FBN5 Fibrillin-5, chloroplastic in Arabidopsis thaliana [Q5M755]

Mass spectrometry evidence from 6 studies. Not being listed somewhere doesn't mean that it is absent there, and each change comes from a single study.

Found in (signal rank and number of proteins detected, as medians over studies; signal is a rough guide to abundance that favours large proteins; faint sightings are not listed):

- seedling  no. 3800 of 6500 (2 studies, 3500 to 4100)
- whole plant  no. 5300 of 10000 (1 study)

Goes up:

- whole seedlings of Arabidopsis thaliana Col-0 grown 3 days in the dark | 24 h white light vs 0 h (etiolated) | 5.5× (n=3)
- whole seedlings of Arabidopsis thaliana Col-0 grown 3 days in the dark | 72 h white light vs 0 h (etiolated) | 5.8× (n=3)
- whole seedlings of Arabidopsis thaliana Col-0 grown 3 days in the dark | 96 h white light vs 0 h (etiolated) | 4.3× (n=3)

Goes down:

- seedlings of Arabidopsis thaliana Col-0 | gun1-101 clpc1 double mutant (20 days) vs wild type (11 days) | 2.6× (n=3)
- Arabidopsis thaliana plants | carbon starvation vs control with carbon, in atg7 knockout | 2× (n=4)